## 2-Phenylpropanol

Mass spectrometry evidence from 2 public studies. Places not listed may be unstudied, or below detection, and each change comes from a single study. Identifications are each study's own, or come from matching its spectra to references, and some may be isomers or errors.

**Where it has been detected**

  blood plasma (Mus musculus) — 1 study
  whole plant (Oryza sativa) — 1 study

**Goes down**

  PXO99 infection vs mock, in plants with Xa21 — rice Oryza sativa Japonica cultivar Taipei 309 plants carrying the Xa21 transgene — 23-fold (n=6)
  PXO99 lacking raxST infection vs mock, in plants with Xa21 — rice Oryza sativa Japonica cultivar Taipei 309 plants carrying the Xa21 transgene — 17-fold (n=6)